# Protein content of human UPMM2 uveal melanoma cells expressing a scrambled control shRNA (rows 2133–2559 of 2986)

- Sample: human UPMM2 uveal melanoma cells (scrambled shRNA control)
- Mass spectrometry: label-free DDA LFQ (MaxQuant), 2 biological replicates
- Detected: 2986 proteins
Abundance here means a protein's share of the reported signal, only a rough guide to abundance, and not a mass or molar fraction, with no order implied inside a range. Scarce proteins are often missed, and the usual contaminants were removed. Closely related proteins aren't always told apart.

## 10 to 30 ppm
AAAS (Aladin); ABCB6 (ATP-binding cassette sub-family B member 6); ABCB8 (Mitochondrial potassium channel ATP-binding subunit); ABHD16A (Phosphatidylserine lipase ABHD16A); ABHD6 (Monoacylglycerol lipase ABHD6); ABI1 (Abl interactor 1); ACAA2 (3-ketoacyl-CoA thiolase, mitochondrial); ACOT13 (Acyl-coenzyme A thioesterase 13); ACP1 (Low molecular weight phosphotyrosine protein phosphatase); ACTR10 (Actin-related protein 10); ADAM10 (Disintegrin and metalloproteinase domain-containing protein 10); ADGRE5 (Adhesion G protein-coupled receptor E5); ADGRG1 (Adhesion G-protein coupled receptor G1); AFG2A (ATPase family gene 2 protein homolog A); AGTRAP (Type-1 angiotensin II receptor-associated protein).
AHCTF1 (Protein ELYS); AKT1 (RAC-alpha serine/threonine-protein kinase); ALG5 (Dolichyl-phosphate beta-glucosyltransferase); ANKRD17 (Ankyrin repeat domain-containing protein 17); ANKRD44 (Serine/threonine-protein phosphatase 6 regulatory ankyrin repeat subunit B); APBB2 (Amyloid beta precursor protein binding family B member 2); APOOL (MICOS complex subunit MIC27); ARHGAP12 (Rho GTPase-activating protein 12); ARHGEF40 (Rho guanine nucleotide exchange factor 40); ARIH2 (E3 ubiquitin-protein ligase ARIH2); ARPC5L (Actin-related protein 2/3 complex subunit 5-like protein); ASPSCR1 (Tether containing UBX domain for GLUT4); ATG7 (Ubiquitin-like modifier-activating enzyme ATG7); ATL2 (Atlastin-2); ATP2C1 (Calcium-transporting ATPase type 2C member 1).
ATP5IF1 (ATPase inhibitor, mitochondrial); ATXN2 (Ataxin-2); BABAM1 (BRISC and BRCA1-A complex member 1); BCCIP (BRCA2 and CDKN1A-interacting protein); BIN1 (Myc box-dependent-interacting protein 1); BIRC6 (Dual E2 ubiquitin-conjugating enzyme/E3 ubiquitin-protein ligase BIRC6); BRCC3; BYSL (Bystin); BZW2 (eIF5-mimic protein 1); CCDC88A (Girdin); CDK11A/CDK11B (Cyclin-dependent kinase 11A); CDK5 (Cyclin-dependent kinase 5); CHD1L (Chromodomain-helicase-DNA-binding protein 1-like); CHMP4B (Charged multivesicular body protein 4b); CHSY3 (Chondroitin sulfate synthase 3).
CHTF18 (Chromosome transmission fidelity protein 18 homolog); CLCC1 (Chloride channel CLIC-like protein 1); CNOT9 (CCR4-NOT transcription complex subunit 9); COPS7A (COP9 signalosome complex subunit 7a); COQ6 (Ubiquinone biosynthesis monooxygenase COQ6, mitochondrial); COQ8B (Atypical kinase COQ8B, mitochondrial); COX6B1 (Cytochrome c oxidase subunit 6B1); CPSF1 (Cleavage and polyadenylation specificity factor subunit 1); CPSF7 (Cleavage and polyadenylation specificity factor subunit 7); CRIP2 (Cysteine-rich protein 2); CRYBG3 (Very large A-kinase anchor protein); CRYZL1 (Quinone oxidoreductase-like protein 1); CSGALNACT2 (Chondroitin sulfate N-acetylgalactosaminyltransferase 2); CUL2 (Cullin-2); CUL7 (Cullin-7).
CUX1 (Homeobox protein cut-like 1); CZIB (CXXC motif containing zinc binding protein); DCAF1 (DDB1- and CUL4-associated factor 1); DCAF8 (DDB1- and CUL4-associated factor 8); DDAH1 (N(G),N(G)-dimethylarginine dimethylaminohydrolase 1); DDRGK1 (DDRGK domain-containing protein 1); DDX19A (ATP-dependent RNA helicase DDX19A); DDX39A (ATP-dependent RNA helicase DDX39A); DDX41 (Probable ATP-dependent RNA helicase DDX41); DHX16 (Pre-mRNA-splicing factor ATP-dependent RNA helicase DHX16); DLG1 (Disks large homolog 1); DNAAF5 (Dynein axonemal assembly factor 5); DNAJC2 (DnaJ homolog subfamily C member 2); DOCK1 (Dedicator of cytokinesis protein 1); DSG2 (Desmoglein-2).
EDC4 (Enhancer of mRNA-decapping protein 4); EFL1 (Elongation factor-like GTPase 1); EGLN1 (Egl nine homolog 1); EIF1AX (Eukaryotic translation initiation factor 1A, X-chromosomal); EIF3J (Eukaryotic translation initiation factor 3 subunit J); ELMO2 (Engulfment and cell motility protein 2); ELOB (Elongin-B); ELP1 (Elongator complex protein 1); ELP2 (Elongator complex protein 2); ENOPH1 (Enolase-phosphatase E1); ERGIC2 (Endoplasmic reticulum-Golgi intermediate compartment protein 2); ERH (Enhancer of rudimentary homolog); EXD2 (Exonuclease 3'-5' domain-containing protein 2); EXOSC10 (Exosome complex component 10); FAM50A (Protein FAM50A).
FAM91A1 (Protein FAM91A1); FAM98B (Protein FAM98B); FARS2 (Phenylalanine--tRNA ligase, mitochondrial); FBXO2 (F-box only protein 2); FIP1L1 (Pre-mRNA 3'-end-processing factor FIP1); FRYL (Protein furry homolog-like); FTL (Ferritin light chain); GAB1 (GRB2-associated-binding protein 1); GALT (Galactose-1-phosphate uridylyltransferase); GATAD2A (Transcriptional repressor p66-alpha); GEMIN4 (Gem-associated protein 4); GMEB1 (Glucocorticoid modulatory element-binding protein 1); GOLGA1 (Golgin subfamily A member 1); GOLIM4 (Golgi integral membrane protein 4); GOLPH3 (Golgi phosphoprotein 3).
GPAA1 (GPI-anchor transamidase component GPAA1); GPAT4 (Glycerol-3-phosphate acyltransferase 4); GPHN (Gephyrin); GPX8 (Probable glutathione peroxidase 8); GSK3B (Glycogen synthase kinase-3 beta); GSTZ1 (Maleylacetoacetate isomerase); GTF2F1 (General transcription factor IIF subunit 1); GTF3C5 (General transcription factor 3C polypeptide 5); HARS2 (Histidine--tRNA ligase, mitochondrial); HAT1 (Histone acetyltransferase type B catalytic subunit); HBS1L (HBS1-like protein); HDHD2 (Haloacid dehalogenase-like hydrolase domain-containing protein 2); HEATR5A (HEAT repeat-containing protein 5A); HEATR5B (HEAT repeat-containing protein 5B); HECTD3 (E3 ubiquitin-protein ligase HECTD3).
HERC2 (E3 ubiquitin-protein ligase HERC2); HGH1 (Protein HGH1 homolog); HINT2 (Adenosine 5'-monophosphoramidase HINT2); HMOX2 (Heme oxygenase 2); HOOK3 (Protein Hook homolog 3); HSPA13 (Heat shock 70 kDa protein 13); HSPBP1 (Hsp70-binding protein 1); IDI1 (Isopentenyl-diphosphate Delta-isomerase 1); IDUA (Alpha-L-iduronidase); INPPL1 (Phosphatidylinositol 3,4,5-trisphosphate 5-phosphatase 2); INTS3 (Integrator complex subunit 3); ITFG1 (T-cell immunomodulatory protein); ITGA6 (Integrin alpha-6); KDM3B (Lysine-specific demethylase 3B); KIF1A (Kinesin-like protein KIF1A).
KPNA1 (Importin subunit alpha-5); KPNA2 (Importin subunit alpha-1); LAMTOR3 (Ragulator complex protein LAMTOR3); LAS1L (Ribosomal biogenesis protein LAS1L); LIG1 (DNA ligase 1); LLGL1 (Lethal(2) giant larvae protein homolog 1); LRRC40 (Leucine-rich repeat-containing protein 40); MAD1L1 (Mitotic spindle assembly checkpoint protein MAD1); MARCHF5 (E3 ubiquitin-protein ligase MARCHF5); MAVS (Mitochondrial antiviral-signaling protein); MEPCE (7SK snRNA methylphosphate capping enzyme); MERTK (Tyrosine-protein kinase Mer); MESD (LRP chaperone MESD); METAP2 (Methionine aminopeptidase 2); METTL1 (tRNA (guanine-N(7)-)-methyltransferase).
MFSD10 (Major facilitator superfamily domain-containing protein 10); MGME1 (Mitochondrial genome maintenance exonuclease 1); MLIP (Muscular LMNA-interacting protein); MPDU1 (Mannose-P-dolichol utilization defect 1 protein); MPP2 (MAGUK p55 subfamily member 2); MPRIP (Myosin phosphatase Rho-interacting protein); MRPL16 (Large ribosomal subunit protein uL16m); MRPL19 (Large ribosomal subunit protein bL19m); MRPL38 (Large ribosomal subunit protein mL38); MRPL39 (Large ribosomal subunit protein mL39); MRPL48 (Large ribosomal subunit protein mL48); MRPS30 (Large ribosomal subunit protein mL65); MRPS9 (Small ribosomal subunit protein uS9m); MSH3 (DNA mismatch repair protein Msh3); MSH6 (DNA mismatch repair protein Msh6).
MTIF2 (Translation initiation factor IF-2, mitochondrial); MTPAP (Poly(A) RNA polymerase, mitochondrial); MVK (Mevalonate kinase); MYL1/MYL3 (Myosin light chain 1/3, skeletal muscle isoform); MYO1D (Unconventional myosin-Id); NAA10 (N-alpha-acetyltransferase 10); NADK2 (NAD kinase 2, mitochondrial); NAPG (Gamma-soluble NSF attachment protein); NCDN (Neurochondrin); NDUFA12 (NADH dehydrogenase [ubiquinone] 1 alpha subcomplex subunit 12); NDUFA13 (NADH dehydrogenase [ubiquinone] 1 alpha subcomplex subunit 13); NDUFA4 (Cytochrome c oxidase subunit NDUFA4); NDUFA6 (NADH dehydrogenase [ubiquinone] 1 alpha subcomplex subunit 6); NDUFB4 (NADH dehydrogenase [ubiquinone] 1 beta subcomplex subunit 4); NDUFV2 (NADH dehydrogenase [ubiquinone] flavoprotein 2, mitochondrial).
NECTIN2 (Nectin-2); NIBAN2 (Protein Niban 2); NISCH (Nischarin); NME4 (Nucleoside diphosphate kinase, mitochondrial); NOL6 (Nucleolar protein 6); NOL9 (Polynucleotide 5'-hydroxyl-kinase NOL9); NOMO1 (BOS complex subunit NOMO1); NPC2 (NPC intracellular cholesterol transporter 2); NPM3 (Nucleoplasmin-3); NRAS (GTPase NRas); NTPCR (Cancer-related nucleoside-triphosphatase); NXN (Nucleoredoxin); OCRL (Inositol polyphosphate 5-phosphatase OCRL); ODR4 (Protein odr-4 homolog); OGFR (Opioid growth factor receptor).
OS9 (Protein OS-9); OSBPL9 (Oxysterol-binding protein-related protein 9); OSGEP (tRNA N6-adenosine threonylcarbamoyltransferase); PAK4 (Serine/threonine-protein kinase PAK 4); PALS1 (Protein PALS1); PAPSS1 (Bifunctional 3'-phosphoadenosine 5'-phosphosulfate synthase 1); PARD3 (Partitioning defective 3 homolog); PARN (Poly(A)-specific ribonuclease PARN); PATL1 (Protein PAT1 homolog 1); PDAP1 (28 kDa heat- and acid-stable phosphoprotein); PDCD11 (Protein RRP5 homolog); PDCD4 (Programmed cell death protein 4); PDLIM5 (PDZ and LIM domain protein 5); PDP1 ([Pyruvate dehydrogenase [acetyl-transferring]]-phosphatase 1, mitochondrial); PES1 (Pescadillo homolog).
PGRMC1 (Membrane-associated progesterone receptor component 1); PIKFYVE (1-phosphatidylinositol 3-phosphate 5-kinase); PIP5K1A (Phosphatidylinositol 4-phosphate 5-kinase type-1 alpha); PMM2 (Phosphomannomutase 2); PMVK (Phosphomevalonate kinase); PNPO (Pyridoxine-5'-phosphate oxidase); PPID (Peptidyl-prolyl cis-trans isomerase D); PPM1B (Protein phosphatase 1B); PPP1R8 (Nuclear inhibitor of protein phosphatase 1); PPP2R5A (Serine/threonine-protein phosphatase 2A 56 kDa regulatory subunit alpha isoform); PPP4R1 (Serine/threonine-protein phosphatase 4 regulatory subunit 1); PRKACA (cAMP-dependent protein kinase catalytic subunit alpha); PRKAG1 (5'-AMP-activated protein kinase subunit gamma-1); PRPSAP1 (Phosphoribosyl pyrophosphate synthase-associated protein 1); PSMD10 (26S proteasome non-ATPase regulatory subunit 10).
PSMF1 (Proteasome inhibitor PI31 subunit); PTDSS1 (Phosphatidylserine synthase 1); PTGFRN (Prostaglandin F2 receptor negative regulator); PTPN1 (Tyrosine-protein phosphatase non-receptor type 1); PTPN12 (Tyrosine-protein phosphatase non-receptor type 12); PTPRG (Receptor-type tyrosine-protein phosphatase gamma); PUM1 (Pumilio homolog 1); PURB (Transcriptional regulator protein Pur-beta); PUS1 (Pseudouridylate synthase 1 homolog); PXDN (Peroxidasin homolog); PXN (Paxillin); QNG1 (Queuosine 5'-phosphate N-glycosylase/hydrolase); QTRT1 (Queuine tRNA-ribosyltransferase catalytic subunit 1); QTRT2 (Queuine tRNA-ribosyltransferase accessory subunit 2); RAB8A (Ras-related protein Rab-8A).
RABGGTB (Geranylgeranyl transferase type-2 subunit beta); RAD21 (Double-strand-break repair protein rad21 homolog); RALGAPA1 (Ral GTPase-activating protein subunit alpha-1); RASA1 (Ras GTPase-activating protein 1); RBM10 (RNA-binding protein 10); RBM15 (RNA-binding protein 15); RBM8A (RNA-binding protein 8A); RBX1 (E3 ubiquitin-protein ligase RBX1); RDH14 (Retinol dehydrogenase 14); RETSAT (All-trans-retinol 13,14-reductase); RFC3 (Replication factor C subunit 3); RIPK1 (Receptor-interacting serine/threonine-protein kinase 1); RNF40 (E3 ubiquitin-protein ligase BRE1B); RPAP1 (RNA polymerase II-associated protein 1); RPAP3 (RNA polymerase II-associated protein 3).
RPL32 (Large ribosomal subunit protein eL32); RPL35A (Large ribosomal subunit protein eL33); RPL37A (Large ribosomal subunit protein eL43); RPTOR (Regulatory-associated protein of mTOR); RRAGA (Ras-related GTP-binding protein A); RRAS2 (Ras-related protein R-Ras2); RRP1 (Ribosomal RNA processing protein 1 homolog A); SBF1 (Myotubularin-related protein 5); SCAMP1 (Secretory carrier-associated membrane protein 1); SCRN2 (Secernin-2); SDR39U1 (Epimerase family protein SDR39U1); SEC24D (Protein transport protein Sec24D); SEC61B (Protein transport protein Sec61 subunit beta); SELENOO (Protein adenylyltransferase SelO, mitochondrial); SEPTIN5 (Septin-5).
SERPINB6 (Serpin B6); SERPINF1 (Pigment epithelium-derived factor); SGPL1 (Sphingosine-1-phosphate lyase 1); SH3GL1 (Endophilin-A2); SH3PXD2A (SH3 and PX domain-containing protein 2A); SHOC2 (Leucine-rich repeat protein SHOC-2); SIAE (Sialate O-acetylesterase); SIL1 (Nucleotide exchange factor SIL1); SLC12A4 (Solute carrier family 12 member 4); SLC25A25 (Mitochondrial adenyl nucleotide antiporter SLC25A25); SLC27A4 (Long-chain fatty acid transport protein 4); SLC2A1 (Solute carrier family 2, facilitated glucose transporter member 1); SLC4A7 (Anion exchange protein); SLC66A2 (Solute carrier family 66 member 2); SLC67A1 (Solute carrier family 67 member A1).
SMAD2 (Mothers against decapentaplegic homolog 2); SMAP2 (Stromal membrane-associated protein 2); SNX25 (Sorting nexin-25); SPNS1 (Protein spinster homolog 1); SRC (Proto-oncogene tyrosine-protein kinase Src); SRPK2 (SRSF protein kinase 2); SRSF4 (Serine/arginine-rich splicing factor 4); STRIP1 (Striatin-interacting protein 1); STXBP3 (Syntaxin-binding protein 3); SULT1C2 (Sulfotransferase 1C2); SUPT5H (Transcription elongation factor SPT5); SUPT6H (Transcription elongation factor SPT6); SYNE2 (Nesprin-2); SYVN1 (E3 ubiquitin-protein ligase synoviolin); TBC1D5 (TBC1 domain family member 5).
TBL3 (Transducin beta-like protein 3); TELO2 (Telomere length regulation protein TEL2 homolog); TFAM (Transcription factor A, mitochondrial); THUMPD3 (tRNA (guanine(6)-N(2))-methyltransferase THUMP3); TIMM9 (Mitochondrial import inner membrane translocase subunit Tim9); TMEM11 (Transmembrane protein 11, mitochondrial); TMEM165 (Putative divalent cation/proton antiporter TMEM165); TMX2 (Thioredoxin-related transmembrane protein 2); TMX4 (Thioredoxin-related transmembrane protein 4); TP53RK (EKC/KEOPS complex subunit TP53RK); TPM1 (Tropomyosin 1); TPMT (Thiopurine S-methyltransferase); TRIM47 (E3 ubiquitin-protein ligase TRIM47); TRIOBP (TRIO and F-actin-binding protein); TRIP13 (Pachytene checkpoint protein 2 homolog).
TRMT1 (tRNA (guanine(26)-N(2))-dimethyltransferase); TRMT6 (tRNA (adenine(58)-N(1))-methyltransferase non-catalytic subunit TRM6); TRUB1 (Pseudouridylate synthase TRUB1); TSPO (Translocator protein); TTC1 (Tetratricopeptide repeat protein 1); TTC13 (Tetratricopeptide repeat protein 13); TTI1 (TELO2-interacting protein 1 homolog); UBE2L3 (Ubiquitin-conjugating enzyme E2 L3); UBFD1 (Ubiquitin domain-containing protein UBFD1); UBR2 (E3 ubiquitin-protein ligase UBR2); UCK2 (Uridine-cytidine kinase 2); UFC1 (Ubiquitin-fold modifier-conjugating enzyme 1); UGGT2 (UDP-glucose:glycoprotein glucosyltransferase 2); UQCR10 (Cytochrome b-c1 complex subunit 9); UQCRQ (Cytochrome b-c1 complex subunit 8).
USP10 (Ubiquitin carboxyl-terminal hydrolase 10); USP4 (Ubiquitin carboxyl-terminal hydrolase 4); USP47 (Ubiquitin carboxyl-terminal hydrolase 47); UTP20 (Small subunit processome component 20 homolog); VAMP3 (Vesicle-associated membrane protein 3); VIPAS39 (Spermatogenesis-defective protein 39 homolog); VMP1 (Vacuole membrane protein 1); VPS29 (Vacuolar protein sorting-associated protein 29); VPS50 (Syndetin); VTI1B (Vesicle transport through interaction with t-SNAREs homolog 1B); WDR13 (WD repeat-containing protein 13); WDR36 (WD repeat-containing protein 36); WDR43 (WD repeat-containing protein 43); WDR7 (WD repeat-containing protein 7); WDR77 (Methylosome protein WDR77).
WDR81 (WD repeat-containing protein 81); XPO4 (Exportin-4); ZFPL1 (Zinc finger protein-like 1); ZFR (Zinc finger RNA-binding protein); ZFYVE16 (Zinc finger FYVE domain-containing protein 16); ZPR1 (Zinc finger protein ZPR1); ZZEF1 (Zinc finger ZZ-type and EF-hand domain-containing protein 1).

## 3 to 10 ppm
A0A6Q8PHK0; ABRAXAS2 (BRISC complex subunit Abraxas 2); ADHFE1 (Hydroxyacid-oxoacid transhydrogenase, mitochondrial); ADK (Adenosine kinase); AKAP12 (A-kinase anchor protein 12); ARF6 (ADP-ribosylation factor 6); ARFGAP3 (ADP-ribosylation factor GTPase-activating protein 3); ATP6V1D (V-type proton ATPase subunit D); AUP1 (Lipid droplet-regulating VLDL assembly factor AUP1); BZW1 (eIF5-mimic protein 2); CAT (Catalase); CCDC90B (Coiled-coil domain containing 90B); COL18A1 (Collagen alpha-1(XVIII) chain); DHRS4 (Dehydrogenase/reductase SDR family member 4); DUT (Deoxyuridine 5'-triphosphate nucleotidohydrolase, mitochondrial); ELMOD2 (ELMO domain-containing protein 2); EML4 (Echinoderm microtubule-associated protein-like 4); ENOSF1 (Mitochondrial enolase superfamily member 1); EXOSC9 (Exosome complex component RRP45).
F8A1 (40-kDa huntingtin-associated protein); FAF1 (FAS-associated factor 1); FAM3C (Protein FAM3C); GCC1 (GRIP and coiled-coil domain-containing protein 1); GLS (Glutaminase kidney isoform, mitochondrial); GNG12 (Guanine nucleotide-binding protein G(I)/G(S)/G(O) subunit gamma-12); GPR107 (Protein GPR107); GTF3C1 (General transcription factor 3C polypeptide 1); GTF3C3 (General transcription factor 3C polypeptide 3); GUF1 (Translation factor GUF1, mitochondrial); HABP4 (Intracellular hyaluronan-binding protein 4); IBA57 (Iron-sulfur cluster assembly factor IBA57, mitochondrial); KIAA1217 (Sickle tail protein homolog); LARP4 (La-related protein 4); MINPP1 (Multiple inositol polyphosphate phosphatase 1); MRPL11 (Large ribosomal subunit protein uL11m); MRPL15 (Large ribosomal subunit protein uL15m); MTR (Methionine synthase); NAA50 (N-alpha-acetyltransferase 50).
NAGK (N-acetyl-D-glucosamine kinase); NDUFB7 (NADH dehydrogenase [ubiquinone] 1 beta subcomplex subunit 7); NOP9 (Nucleolar protein 9); NSUN4 (5-cytosine rRNA methyltransferase NSUN4); NT5DC2 (5'-nucleotidase domain-containing protein 2); OSTF1 (Osteoclast-stimulating factor 1); PALM2AKAP2 (PALM2-AKAP2 fusion protein); PCK2 (Phosphoenolpyruvate carboxykinase [GTP], mitochondrial); PDCD10 (Programmed cell death protein 10); PDK3 ([Pyruvate dehydrogenase (acetyl-transferring)] kinase isozyme 3, mitochondrial); PLXNA2 (Plexin-A2); PPIF (Peptidyl-prolyl cis-trans isomerase F, mitochondrial); PREPL (Prolyl endopeptidase-like); RILPL1 (RILP-like protein 1); RPL29 (Large ribosomal subunit protein eL29); RPRD1A (Regulation of nuclear pre-mRNA domain-containing protein 1A); RPS6KA1 (Ribosomal protein S6 kinase alpha-1); RSL1D1 (Ribosomal L1 domain-containing protein 1); SAMD4A (Protein Smaug homolog 1).
SIN3A (Paired amphipathic helix protein Sin3a); SLC35A4 (SLC35A4 upstream open reading frame protein); TAF15 (TATA-binding protein-associated factor 2N); TBC1D10A (TBC1 domain family member 10A); TBC1D17 (TBC1 domain family member 17); TFCP2 (Alpha-globin transcription factor CP2); TRAPPC12 (Trafficking protein particle complex subunit 12); TSC1 (Hamartin); TSG101 (Tumor susceptibility gene 101 protein); TSPAN10 (Tetraspanin-10); TTYH3 (Protein tweety homolog 3); USP19 (Ubiquitin carboxyl-terminal hydrolase 19); VPS13A (Intermembrane lipid transfer protein VPS13A); WASH6P (WAS protein family homolog 6); XRCC1 (X-ray repair cross complementing 1); YLPM1 (YLP motif-containing protein 1); YTHDF2 (YTH domain-containing family protein 2); ZC3HAV1 (Zinc finger CCCH-type antiviral protein 1).